Title: Anillin (ANLN), Sus scrofa

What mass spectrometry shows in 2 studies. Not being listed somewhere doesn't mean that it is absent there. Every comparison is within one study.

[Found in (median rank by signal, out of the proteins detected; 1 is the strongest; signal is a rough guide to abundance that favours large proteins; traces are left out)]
- caudate nucleus; rank 760 of 5100 (1 study)
- cerebral cortex; rank 1400 of 4600 (1 study)
- anterior pituitary cells; rank 1800 of 6400 (1 study)